Title: Dmel\CG32241, Uncharacterized protein in Drosophila melanogaster

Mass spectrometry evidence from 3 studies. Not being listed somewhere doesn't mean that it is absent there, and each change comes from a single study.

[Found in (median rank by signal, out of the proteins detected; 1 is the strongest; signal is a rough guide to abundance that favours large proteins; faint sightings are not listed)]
prepupa [#1100 of 6900 (1 study)]
larva [#1300 of 5100 (2 studies, 130 to 2500)]

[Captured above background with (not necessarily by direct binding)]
HA-LUBEL 1-872 pull-down vs LacZ control — anti-HA pull-downs from body-wall carcass of third-instar Drosophila melanogaster larvae expressing the transgene in muscle (Mef2-GAL4) — 3.7-fold (n=2)